**Salmo salar LOC106583425 – Ubiquitin carboxyl-terminal hydrolase**

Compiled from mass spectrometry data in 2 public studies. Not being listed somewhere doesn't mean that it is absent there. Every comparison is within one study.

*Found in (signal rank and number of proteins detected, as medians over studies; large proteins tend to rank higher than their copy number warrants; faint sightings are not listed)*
pituitary gland [no. 450 of 9400 (1 study)]
medulla oblongata [no. 720 of 9100 (1 study)]
telencephalon [no. 750 of 9700 (1 study)]
cerebellum [no. 740 of 9300 (1 study)]
optic tectum [no. 850 of 9400 (1 study)]
skin mucus [no. 330 of 860 (1 study)]